# Equus caballus PTGR2, Prostaglandin reductase 2

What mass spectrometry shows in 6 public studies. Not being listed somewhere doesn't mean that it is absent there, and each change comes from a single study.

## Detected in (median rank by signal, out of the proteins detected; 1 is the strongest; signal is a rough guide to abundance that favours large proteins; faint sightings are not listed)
- right ventricle	#370 of 4600 (1 study)
- left ventricle	#450 of 3600 (2 studies, 370 to 530)
- right atrium	#510 of 3900 (2 studies, 390 to 640)
- left atrium	#650 of 3100 (3 studies, 450 to 700)
- articular cartilage	#980 of 3000 (1 study)
- superficial digital flexor tendon	#1700 of 4600 (1 study)
- deep digital flexor tendon	#1800 of 3900 (1 study)
- common digital extensor tendon	#1800 of 3800 (1 study)
- endometrium	#1400 of 2000 (1 study)